== At1g47840 Hexokinase-like 1 protein in Arabidopsis thaliana ==

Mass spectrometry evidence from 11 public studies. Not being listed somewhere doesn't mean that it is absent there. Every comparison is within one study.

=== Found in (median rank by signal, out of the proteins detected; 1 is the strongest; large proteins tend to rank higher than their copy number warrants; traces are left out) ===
  embryo | no. 400 of 1900 (1 study)
  seed | no. 1900 of 7800 (1 study)
  seedling | no. 3000 of 6000 (2 studies, 2700 to 3400)
  root | no. 4500 of 7600 (3 studies, 2000 to 4900)

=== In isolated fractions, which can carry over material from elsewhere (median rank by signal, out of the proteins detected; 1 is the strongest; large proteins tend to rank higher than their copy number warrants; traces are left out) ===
  seed, polysomes | no. 1600 of 6400 (1 study)

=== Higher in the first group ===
  seeds of Arabidopsis thaliana accession Cvi-0 vs seeds of Arabidopsis thaliana accession Col-0 | Cvi-0 vs Col-0, imbibed seeds, polysomal fraction | 2.5x (n=3)

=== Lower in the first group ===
  leaves of mature rosette of Arabidopsis thaliana | ciaf1-1 mutant vs wild type Col-0 | 1.3x (n=2)
  seeds of Arabidopsis thaliana accession Cvi-0 | imbibed (48 h) vs after-ripened seeds, monosomal fraction | 2.6x (n=3)
  whole seedlings of Arabidopsis thaliana Col-0 grown 3 days in the dark | 24 h white light vs 0 h (etiolated) | 1.8x (n=3)
  whole seedlings of Arabidopsis thaliana Col-0 grown 3 days in the dark | 72 h white light vs 0 h (etiolated) | 3.3x (n=3)
  whole seedlings of Arabidopsis thaliana Col-0 grown 3 days in the dark | 96 h white light vs 0 h (etiolated) | 5.2x (n=3)
  Arabidopsis thaliana plants | carbon starvation vs control with carbon, in atg5 knockout | 2.3x (n=4)
  Arabidopsis thaliana plants | carbon starvation vs control with carbon, in atg8 nine-gene mutant | 32x (n=4)